## Dmel\CG6012 (MIP25013p) in Drosophila melanogaster

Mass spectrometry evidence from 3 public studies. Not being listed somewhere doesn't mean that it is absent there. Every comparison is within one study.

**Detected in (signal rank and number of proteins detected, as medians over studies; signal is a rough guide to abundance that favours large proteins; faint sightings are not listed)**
prepupa	#4400 of 6900 (1 study)

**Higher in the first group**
POLγ exonuclease-deficient mtDNA mutator vs tamas wild-type control — whole third instar Drosophila melanogaster larvae — 2.9x (n=4)
+2 h RPF vs 0 h RPF — midguts of w1118 Drosophila melanogaster animals — 1.6x (n=4)